Title: si:ch73-18b11.1, Danio rerio

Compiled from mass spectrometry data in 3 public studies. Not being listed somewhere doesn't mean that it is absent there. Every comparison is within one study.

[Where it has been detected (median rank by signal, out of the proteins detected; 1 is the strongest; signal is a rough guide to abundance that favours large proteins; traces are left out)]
* eye: rank 440 of 2700 (1 study)
* larva: rank 1500 of 6000 (1 study)
* larval trunk: rank 2300 of 5700 (1 study)